Title: PLEOSDRAFT_51396 (Flavodoxin-like domain-containing protein) in Pleurotus ostreatus

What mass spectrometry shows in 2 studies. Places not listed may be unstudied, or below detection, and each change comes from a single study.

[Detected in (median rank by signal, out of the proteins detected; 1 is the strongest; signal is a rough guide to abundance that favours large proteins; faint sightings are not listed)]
- cultured cells — no. 2500 of 3900 (1 study)

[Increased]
- Pleurotus ostreatus mycelium grown in submerged culture; xylose only vs glucose only as carbon source: 3.4× (n=2)

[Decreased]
- Pleurotus ostreatus mycelium grown in submerged culture; 70% glucose/30% xylose vs glucose only as carbon source: 1.8× (n=2)
- Pleurotus ostreatus mycelium grown in submerged culture; 30% glucose/70% xylose vs glucose only as carbon source: 1.9× (n=2)